## Zinc deficiency in roots of wild-type Arabidopsis thaliana seedlings

Wild-type (Col-0) Arabidopsis thaliana seedlings were grown vertically for 10 days on half-strength MS medium, either with zinc in the micronutrient mix or without added zinc, and their roots were collected for proteomics. Under zinc limitation, plant roots typically induce ZIP-family zinc uptake transporters to scavenge more of the metal. The experiment served as the wild-type reference in a study of ZNG1, a GTP-dependent metallochaperone thought to deliver zinc to methionine aminopeptidase 1.

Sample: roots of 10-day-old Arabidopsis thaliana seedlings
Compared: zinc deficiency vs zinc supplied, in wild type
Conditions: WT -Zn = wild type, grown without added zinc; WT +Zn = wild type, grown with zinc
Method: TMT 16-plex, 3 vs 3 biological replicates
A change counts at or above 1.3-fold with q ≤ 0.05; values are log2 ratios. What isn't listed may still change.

Of 2687 proteins tested, 1 was higher and none lower in “WT -Zn” than in “WT +Zn”.

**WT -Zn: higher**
symbol	name	log2_fold_change	same_direction_in	q
At1g20380	Prolyl endopeptidase	+2.1	3/3	3e-05

Under a strict test, a single protein passed: a prolyl endopeptidase encoded by At1g20380, which was about 4.4-fold higher without zinc.